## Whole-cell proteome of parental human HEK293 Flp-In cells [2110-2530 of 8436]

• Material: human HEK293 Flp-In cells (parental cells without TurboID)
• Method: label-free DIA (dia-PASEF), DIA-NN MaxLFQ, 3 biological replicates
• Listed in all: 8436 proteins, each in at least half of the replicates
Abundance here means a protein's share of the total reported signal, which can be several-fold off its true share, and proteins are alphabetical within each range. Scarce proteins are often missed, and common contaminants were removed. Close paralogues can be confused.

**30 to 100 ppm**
• AAMDC Mth938 domain-containing protein
• AAR2 Protein AAR2 homolog
• AARS2 Alanine--tRNA ligase, mitochondrial
• AASS Alpha-aminoadipic semialdehyde synthase, mitochondrial
• ABHD10 Palmitoyl-protein thioesterase ABHD10, mitochondrial
• ACAA1 3-ketoacyl-CoA thiolase, peroxisomal
• ACAD9 Complex I assembly factor ACAD9, mitochondrial
• ACD Adrenocortical dysplasia protein homolog
• ACP2 Lysosomal acid phosphatase
• ACSF2 Medium-chain acyl-CoA ligase ACSF2, mitochondrial
• ACTR10 Actin-related protein 10
• ACTR1B Beta-centractin
• ADD3 Gamma-adducin
• ADPRS ADP-ribosylhydrolase ARH3
• AHCYL1 S-adenosylhomocysteine hydrolase-like protein 1
• AK3 GTP:AMP phosphotransferase AK3, mitochondrial
• AKAP13 A-kinase anchor protein 13
• ALDH6A1 Methylmalonate-semialdehyde/malonate-semialdehyde dehydrogenase [acylating], mitochondrial
• ALKBH8 tRNA (carboxymethyluridine(34)-5-O)-methyltransferase ALKBH8
• AMPD2 AMP deaminase 2
• APC Adenomatous polyposis coli protein
• APOBEC3C DNA dC->dU-editing enzyme APOBEC-3C
• ARHGAP17 Rho GTPase-activating protein 17
• ARHGEF6 Rho guanine nucleotide exchange factor 6
• ARID1B AT-rich interactive domain-containing protein 1B
• ARL8A ADP-ribosylation factor-like protein 8A
• ARPC1B Actin-related protein 2/3 complex subunit 1B
• ARPC5L Actin-related protein 2/3 complex subunit 5-like protein
• ARRDC1 Arrestin domain-containing protein 1
• ASB6 Ankyrin repeat and SOCS box protein 6
• ATG4B Cysteine protease ATG4B
• ATG9A Autophagy-related protein 9A
• AURKB Aurora kinase B
• BABAM2 BRISC and BRCA1-A complex member 2
• BACC1 BPTF-associated chromatin complex component 1
• BCKDHA 2-oxoisovalerate dehydrogenase subunit alpha, mitochondrial
• BICD2 Protein bicaudal D homolog 2
• BMS1 Ribosome biogenesis protein BMS1 homolog
• BTAF1 TATA-binding protein-associated factor 172
• BUD23 18S rRNA (guanine-N(7))-methyltransferase
• C12orf57 Protein C10
• CAB39 Calcium-binding protein 39
• CAMK2D Calcium/calmodulin-dependent protein kinase type II subunit delta
• CASK Peripheral plasma membrane protein CASK
• CAT Catalase
• CBS Cystathionine beta-synthase
• CCDC18 Coiled-coil domain-containing protein 18
• CCDC6 Coiled-coil domain-containing protein 6
• CD63 CD63 antigen
• CDC16 Cell division cycle protein 16 homolog
• CDK9 Cyclin-dependent kinase 9
• CEP250 Centrosome-associated protein CEP250
• CEP55 Centrosomal protein of 55 kDa
• CGN Cingulin
• CHAF1A Chromatin assembly factor 1 subunit A
• CHCHD2 Coiled-coil-helix-coiled-coil-helix domain-containing protein 2
• CHMP3 Charged multivesicular body protein 3
• CHMP4A Charged multivesicular body protein 4a
• CHMP6 Charged multivesicular body protein 6
• CLPTM1 Putative lipid scramblase CLPTM1
• CMAS N-acylneuraminate cytidylyltransferase
• CMC2 COX assembly mitochondrial protein 2 homolog
• CMTR1 Cap-specific mRNA (nucleoside-2'-O-)-methyltransferase 1
• CNN2 Calponin-2
• COA7 Cytochrome c oxidase assembly factor 7
• COCH Cochlin
• COG4 Conserved oligomeric Golgi complex subunit 4
• COLEC12 Collectin-12
• COMT Catechol O-methyltransferase
• COPS7B COP9 signalosome complex subunit 7b
• CORO7 Coronin-7
• CPD Carboxypeptidase D
• CPPED1 Serine/threonine-protein phosphatase CPPED1
• CPSF2 Cleavage and polyadenylation specificity factor subunit 2
• CPSF3 Cleavage and polyadenylation specificity factor subunit 3
• CRK Adapter molecule crk
• CRNKL1 Crooked neck-like protein 1
• CTNNB1 Catenin beta-1
• CUL4A Cullin-4A
• CYRIB CYFIP-related Rac1 interactor B
• DCUN1D5 DCN1-like protein 5
• DDB2 DNA damage-binding protein 2
• DDX24 ATP-dependent RNA helicase DDX24
• DDX49 Probable ATP-dependent RNA helicase DDX49
• DEGS1 Sphingolipid delta(4)-desaturase DES1
• DHPS Deoxyhypusine synthase
• DHRS7B Dehydrogenase/reductase SDR family member 7B
• DIAPH2 Protein diaphanous homolog 2
• DMAP1 DNA methyltransferase 1-associated protein 1
• DNAJB11 DnaJ homolog subfamily B member 11
• DOHH Deoxyhypusine hydroxylase
• DPCD Protein DPCD
• DPH1 2-(3-amino-3-carboxypropyl)histidine synthase subunit 1
• DPP9 Dipeptidyl peptidase 9
• DUSP3 Dual specificity protein phosphatase 3
• DYNC1LI2 Cytoplasmic dynein 1 light intermediate chain 2
• DYRK1A Dual specificity tyrosine-phosphorylation-regulated kinase 1A
• EAPP E2F-associated phosphoprotein
• EHBP1 EH domain-binding protein 1
• EIF3C Eukaryotic translation initiation factor 3 subunit C
• ELOVL4 Very long chain fatty acid elongase 4
• ELP6 Elongator complex protein 6
• EMC6 ER membrane protein complex subunit 6
• EML2 Echinoderm microtubule-associated protein-like 2
• EPN1 Epsin-1
• EPS15L1 Epidermal growth factor receptor substrate 15-like 1
• ESPL1 Separin
• EXOSC10 Exosome complex component 10
• EXOSC7 Exosome complex component RRP42
• FAF2 FAS-associated factor 2
• FAH Fumarylacetoacetase
• FAHD1 Oxaloacetate tautomerase FAHD1, mitochondrial
• FAIM Fas apoptotic inhibitory molecule 1
• FAM162A Protein FAM162A
• FAM98A Protein FAM98A
• FASTKD5 FAST kinase domain-containing protein 5, mitochondrial
• FBXL19 F-box/LRR-repeat protein 19
• FERMT2 Fermitin family homolog 2
• FN3KRP Ketosamine-3-kinase
• FNTA Protein farnesyltransferase/geranylgeranyltransferase type-1 subunit alpha
• FXR1 RNA-binding protein FXR1
• FXR2 RNA-binding protein FXR2
• G3BP2 Ras GTPase-activating protein-binding protein 2
• GAMT Guanidinoacetate N-methyltransferase
• GCDH Glutaryl-CoA dehydrogenase, mitochondrial
• GCLC Glutamate--cysteine ligase catalytic subunit
• GCLM Glutamate--cysteine ligase regulatory subunit
• GEMIN4 Gem-associated protein 4
• GET4 Golgi to ER traffic protein 4 homolog
• GFM1 Elongation factor G, mitochondrial
• GFUS GDP-L-fucose synthase
• GIGYF2 GRB10-interacting GYF protein 2
• GINS3 DNA replication complex GINS protein PSF3
• GLS Glutaminase kidney isoform, mitochondrial
• GMDS GDP-mannose 4,6 dehydratase
• GMPPB Mannose-1-phosphate guanylyltransferase catalytic subunit beta
• GMPR2 GMP reductase 2
• GNAI1 Guanine nucleotide-binding protein G(i) subunit alpha-1
• GNAI2 Guanine nucleotide-binding protein G(i) subunit alpha-2
• GNG5 Guanine nucleotide-binding protein G(I)/G(S)/G(O) subunit gamma-5
• GNL1 Guanine nucleotide-binding protein-like 1
• GNPAT Dihydroxyacetone phosphate acyltransferase
• GON7 EKC/KEOPS complex subunit GON7
• GPATCH4 G patch domain-containing protein 4
• GRIPAP1 GRIP1-associated protein 1
• GSK3B Glycogen synthase kinase-3 beta
• GSN Gelsolin
• GSTK1 Glutathione S-transferase kappa 1
• GSTP1 Glutathione S-transferase P
• GTF3C4 General transcription factor 3C polypeptide 4
• HACL1 2-hydroxyacyl-CoA lyase 1
• HDAC6 Protein deacetylase HDAC6
• HELLS Lymphoid-specific helicase
• HEXA Beta-hexosaminidase subunit alpha
• HIBCH 3-hydroxyisobutyryl-CoA hydrolase, mitochondrial
• HINT2 Adenosine 5'-monophosphoramidase HINT2
• HIRIP3 HIRA-interacting protein 3
• HMBS Porphobilinogen deaminase
• HMGN1 Non-histone chromosomal protein HMG-14
• HNRNPLL Heterogeneous nuclear ribonucleoprotein L-like
• IBA57 Iron-sulfur cluster assembly factor IBA57, mitochondrial
• ILKAP Integrin-linked kinase-associated serine/threonine phosphatase 2C
• IMPA1 Inositol monophosphatase 1
• INA Alpha-internexin
• INTS9 Integrator complex subunit 9
• IRF2BP1 Interferon regulatory factor 2-binding protein 1
• IST1 IST1 homolog
• ITPK1 Inositol-tetrakisphosphate 1-kinase
• IVD Isovaleryl-CoA dehydrogenase, mitochondrial
• JUP Junction plakoglobin
• KANK1 KN motif and ankyrin repeat domain-containing protein 1
• KATNA1 Katanin p60 ATPase-containing subunit A1
• KGD4 Alpha-ketoglutarate dehydrogenase component 4
• KIF4A Chromosome-associated kinesin KIF4A
• KTN1 Kinectin
• LAMP2 Lysosome-associated membrane glycoprotein 2
• LAMTOR1 Ragulator complex protein LAMTOR1
• LAMTOR3 Ragulator complex protein LAMTOR3
• LARP4 La-related protein 4
• LGALS3 Galectin-3
• LIG1 DNA ligase 1
• LRPAP1 Alpha-2-macroglobulin receptor-associated protein
• LRWD1 Leucine-rich repeat and WD repeat-containing protein 1
• LSM12 Protein LSM12
• LSS Lanosterol synthase
• LYAR Cell growth-regulating nucleolar protein
• MAD2L2 Mitotic spindle assembly checkpoint protein MAD2B
• MAGT1 Dolichyl-diphosphooligosaccharide--protein glycosyltransferase subunit MAGT1
• MAK16 Protein MAK16 homolog
• MAPK9 Mitogen-activated protein kinase 9
• MCCC2 Methylcrotonoyl-CoA carboxylase beta chain, mitochondrial
• MEA1 Male-enhanced antigen 1
• MED23 Mediator of RNA polymerase II transcription subunit 23
• MEPCE 7SK snRNA methylphosphate capping enzyme
• MGST3 Glutathione S-transferase 3, mitochondrial
• MIA2 Melanoma inhibitory activity protein 2
• MIA3 Transport and Golgi organization protein 1 homolog
• MIB1 E3 ubiquitin-protein ligase MIB1
• MINDY3 Ubiquitin carboxyl-terminal hydrolase MINDY-3
• MLH1 DNA mismatch repair protein Mlh1
• MLLT11 Protein AF1q
• MMAB Corrinoid adenosyltransferase MMAB
• MMS19 MMS19 nucleotide excision repair protein homolog
• MON2 Protein MON2 homolog
• MPC2 Mitochondrial pyruvate carrier 2
• MPHOSPH10 U3 small nucleolar ribonucleoprotein protein MPP10
• MRPL21 Large ribosomal subunit protein bL21m
• MRPL43 Large ribosomal subunit protein mL43
• MRPL44 Large ribosomal subunit protein mL44
• MRPL45 Large ribosomal subunit protein mL45
• MRPL50 Large ribosomal subunit protein mL50
• MRPL53 Large ribosomal subunit protein mL53
• MRPL9 Large ribosomal subunit protein bL9m
• MRPS10 Small ribosomal subunit protein uS10m
• MRPS11 Small ribosomal subunit protein uS11m
• MRPS16 Small ribosomal subunit protein bS16m
• MRPS18A Large ribosomal subunit protein mL66
• MRPS2 Small ribosomal subunit protein uS2m
• MRPS35 Small ribosomal subunit protein mS35
• MTCL2 Microtubule cross-linking factor 2
• MTPAP Poly(A) RNA polymerase, mitochondrial
• MVD Diphosphomevalonate decarboxylase
• MYO1C Unconventional myosin-Ic
• MYO1D Unconventional myosin-Id
• MYO5A Unconventional myosin-Va
• NAA10 N-alpha-acetyltransferase 10
• NAGK N-acetyl-D-glucosamine kinase
• NCAPD3 Condensin-2 complex subunit D3
• NCBP3 Nuclear cap-binding protein subunit 3
• NCKAP1 Nck-associated protein 1
• NCOA5 Nuclear receptor coactivator 5
• NDUFAF4 NADH dehydrogenase [ubiquinone] 1 alpha subcomplex assembly factor 4
• NDUFB4 NADH dehydrogenase [ubiquinone] 1 beta subcomplex subunit 4
• NDUFB5 NADH dehydrogenase [ubiquinone] 1 beta subcomplex subunit 5, mitochondrial
• NDUFS4 NADH dehydrogenase [ubiquinone] iron-sulfur protein 4, mitochondrial
• NDUFS6 NADH dehydrogenase [ubiquinone] iron-sulfur protein 6, mitochondrial
• NELFCD Negative elongation factor C/D
• NELFE Negative elongation factor E
• NIPSNAP2 Protein NipSnap homolog 2
• NIT2 Omega-amidase NIT2
• NLN Neurolysin, mitochondrial
• NME7 Nucleoside diphosphate kinase homolog 7
• NOL10 Nucleolar protein 10
• NOL11 Nucleolar protein 11
• NOP53 Ribosome biogenesis protein NOP53
• NR2C2AP Nuclear receptor 2C2-associated protein
• NUDCD1 NudC domain-containing protein 1
• NUP58 Nucleoporin p58/p45
• NUP85 Nuclear pore complex protein Nup85
• NXF1 Nuclear RNA export factor 1
• NXN Nucleoredoxin
• OCRL Inositol polyphosphate 5-phosphatase OCRL
• OGA Protein O-GlcNAcase
• OGFR Opioid growth factor receptor
• OPA1 Dynamin-like GTPase OPA1, mitochondrial
• P3H1 Prolyl 3-hydroxylase 1
• PAM16 Mitochondrial import inner membrane translocase subunit TIM16
• PARN Poly(A)-specific ribonuclease PARN
• PARP14 Protein mono-ADP-ribosyltransferase PARP14
• PCBP3 Poly(rC)-binding protein 3
• PCM1 Pericentriolar material 1 protein
• PDK1 [Pyruvate dehydrogenase (acetyl-transferring)] kinase isozyme 1, mitochondrial
• PDS5A Sister chromatid cohesion protein PDS5 homolog A
• PDS5B Sister chromatid cohesion protein PDS5 homolog B
• PDXP Chronophin
• PEG10 Retrotransposon-derived protein PEG10
• PELO Protein pelota homolog
• PEX6 Peroxisomal ATPase PEX6
• PHAX Phosphorylated adapter RNA export protein
• PI4KA Phosphatidylinositol 4-kinase alpha
• PITPNA Phosphatidylinositol transfer protein alpha isoform
• PKN2 Serine/threonine-protein kinase N2
• PLCG1 1-phosphatidylinositol 4,5-bisphosphate phosphodiesterase gamma-1
• PLEC Plectin
• PLIN3 Perilipin-3
• PLOD3 Multifunctional procollagen lysine hydroxylase and glycosyltransferase LH3
• PLRG1 Pleiotropic regulator 1
• PLS1 Plastin-1
• PMVK Phosphomevalonate kinase
• PNMA2 Paraneoplastic antigen Ma2
• POGLUT2 Protein O-glucosyltransferase 2
• POLR2J DNA-directed RNA polymerase II subunit RPB11-a
• POLR3A DNA-directed RNA polymerase III subunit RPC1
• POLR3C DNA-directed RNA polymerase III subunit RPC3
• POLRMT DNA-directed RNA polymerase, mitochondrial
• PPAN Suppressor of SWI4 1 homolog
• PPIC Peptidyl-prolyl cis-trans isomerase C
• PPIE Peptidyl-prolyl cis-trans isomerase E
• PPIG Peptidyl-prolyl cis-trans isomerase G
• PPIL4 Peptidyl-prolyl cis-trans isomerase-like 4
• PPP1R10 Serine/threonine-protein phosphatase 1 regulatory subunit 10
• PPP2R3B Serine/threonine-protein phosphatase 2A regulatory subunit B'' subunit beta
• PPP3CA Protein phosphatase 3 catalytic subunit alpha
• PPP3R1 Calcineurin subunit B type 1
• PREB Guanine nucleotide-exchange factor SEC12
• PRMT3 Protein arginine N-methyltransferase 3
• PRR14L Protein PRR14L
• PSMD10 26S proteasome non-ATPase regulatory subunit 10
• PSMG3 Proteasome assembly chaperone 3
• PUM3 Pumilio homolog 3
• RAB34 Ras-related protein Rab-34
• RABGGTB Geranylgeranyl transferase type-2 subunit beta
• RAP1GDS1 Rap1 GTPase-GDP dissociation stimulator 1
• RARS2 Probable arginine--tRNA ligase, mitochondrial
• RBBP9 Serine hydrolase RBBP9
• RBM28 RNA-binding protein 28
• RBPMS RNA-binding protein with multiple splicing
• RCL1 RNA 3'-terminal phosphate cyclase-like protein
• RDH11 Retinol dehydrogenase 11
• REXO2 Oligoribonuclease, mitochondrial
• RGS10 Regulator of G-protein signaling 10
• RHEB GTP-binding protein Rheb
• RHOC Rho-related GTP-binding protein RhoC
• RHOT2 Mitochondrial Rho GTPase 2
• RIF1 Telomere-associated protein RIF1
• RIOK1 Serine/threonine-protein kinase RIO1
• RNASEH2A Ribonuclease H2 subunit A
• ROCK1 Rho-associated protein kinase 1
• RPAP3 RNA polymerase II-associated protein 3
• RPF2 Ribosome production factor 2 homolog
• RPRD1A Regulation of nuclear pre-mRNA domain-containing protein 1A
• RRP15 RRP15-like protein
• RRP9 U3 small nucleolar RNA-interacting protein 2
• RSRC2 Arginine/serine-rich coiled-coil protein 2
• RSU1 Ras suppressor protein 1
• RTF1 RNA polymerase-associated protein RTF1 homolog
• RUNX1 Runt-related transcription factor 1
• SAAL1 Protein SAAL1
• SCAF4 SR-related and CTD-associated factor 4
• SCAMP2 Secretory carrier-associated membrane protein 2
• SCML2 Sex comb on midleg-like protein 2
• SCO2 Protein SCO2 homolog, mitochondrial
• SCRIB Protein scribble homolog
• SDF2L1 Stromal cell-derived factor 2-like protein 1
• SDF4 45 kDa calcium-binding protein
• SDHAF4 Succinate dehydrogenase assembly factor 4, mitochondrial
• SEC11A Signal peptidase complex catalytic subunit SEC11A
• SEC14L2 SEC14-like protein 2
• SEC16A Protein transport protein Sec16A
• SEC63 Translocation protein SEC63 homolog
• SEH1L Nucleoporin SEH1
• SELENOI Ethanolaminephosphotransferase 1
• SERPINB1 Leukocyte elastase inhibitor
• SESN2 Sestrin-2
• SGTB Small glutamine-rich tetratricopeptide repeat-containing protein beta
• SHMT1 Serine hydroxymethyltransferase, cytosolic
• SHPRH E3 ubiquitin-protein ligase SHPRH
• SKIC3 Superkiller complex protein 3
• SLBP Histone RNA hairpin-binding protein
• SLC27A2 Long-chain fatty acid transport protein 2
• SLC7A1 High affinity cationic amino acid transporter 1
• SLFN11 Schlafen family member 11
• SMARCC2 SWI/SNF complex subunit SMARCC2
• SMARCE1 SWI/SNF-related matrix-associated actin-dependent regulator of chromatin subfamily E member 1
• SMCHD1 Structural maintenance of chromosomes flexible hinge domain-containing protein 1
• SMG1 Serine/threonine-protein kinase SMG1
• SNAP23 Synaptosomal-associated protein 23
• SNAPIN SNARE-associated protein Snapin
• SNX9 Sorting nexin-9
• SPATS2L SPATS2-like protein
• SPC25 Kinetochore protein Spc25
• SPCS2 Signal peptidase complex subunit 2
• SPEN Msx2-interacting protein
• SREK1 Splicing regulatory glutamine/lysine-rich protein 1
• SSU72 RNA polymerase II subunit A C-terminal domain phosphatase SSU72
• STAT3 Signal transducer and activator of transcription 3
• STX12 Syntaxin-12
• STX8 Syntaxin-8
• SUPT6H Transcription elongation factor SPT6
• SUPV3L1 ATP-dependent RNA helicase SUPV3L1, mitochondrial
• SYMPK Symplekin
• SYNE2 Nesprin-2
• SYNGR1 Synaptogyrin-1
• TBC1D4 TBC1 domain family member 4
• TBCC Tubulin-specific chaperone C
• TBPL1 TATA box-binding protein-like 1
• TFB1M Dimethyladenosine transferase 1, mitochondrial
• THOC2 THO complex subunit 2
• TM9SF2 Transmembrane 9 superfamily member 2
• TMED4 Transmembrane emp24 domain-containing protein 4
• TMEM230 Transmembrane protein 230
• TOM1L2 TOM1-like protein 2
• TONSL Tonsoku-like protein
• TOR1AIP2 Torsin-1A-interacting protein 2
• TP53RK EKC/KEOPS complex subunit TP53RK
• TPD52 Tumor protein D52
• TRMT1L tRNA (guanine(27)-N(2))-dimethyltransferase
• TRMT2A tRNA (uracil-5-)-methyltransferase homolog A
• TSPAN3 Tetraspanin-3
• TUBG1 Tubulin gamma-1 chain
• TUBGCP3 Gamma-tubulin complex component 3
• TXLNG Gamma-taxilin
• UBA6 Ubiquitin-like modifier-activating enzyme 6
• UBAP2 Ubiquitin-associated protein 2
• UBE2A Ubiquitin-conjugating enzyme E2 A
• UBE2G2 Ubiquitin-conjugating enzyme E2 G2
• UBE2T Ubiquitin-conjugating enzyme E2 T
• UBE2Z Ubiquitin-conjugating enzyme E2 Z
• UBE4A Ubiquitin conjugation factor E4 A
• UBL5 Ubiquitin-like protein 5
• UBLCP1 Ubiquitin-like domain-containing CTD phosphatase 1
• UMPS Uridine 5'-monophosphate synthase
• UQCC1 Ubiquinol-cytochrome c reductase complex assembly factor 1
• UQCR10 Cytochrome b-c1 complex subunit 9
• URGCP Up-regulator of cell proliferation
• USP16 Ubiquitin carboxyl-terminal hydrolase 16
• USP25 Ubiquitin carboxyl-terminal hydrolase 25
• UTP15 U3 small nucleolar RNA-associated protein 15 homolog
• UTP6 U3 small nucleolar RNA-associated protein 6 homolog
• VAMP3 Vesicle-associated membrane protein 3
• VKORC1 Vitamin K epoxide reductase complex subunit 1
• VMA12 Vacuolar ATPase assembly protein VMA12
• VPS45 Vacuolar protein sorting-associated protein 45
• VPS4B Vacuolar protein sorting-associated protein 4B
• WASF2 Actin-binding protein WASF2
• WDR70 WD repeat-containing protein 70
• WDR74 WD repeat-containing protein 74
• WTAP Pre-mRNA-splicing regulator WTAP
• XAB2 Pre-mRNA-splicing factor SYF1
• YTHDF3 YTH domain-containing family protein 3
• ZFP1 Zinc finger protein 1 homolog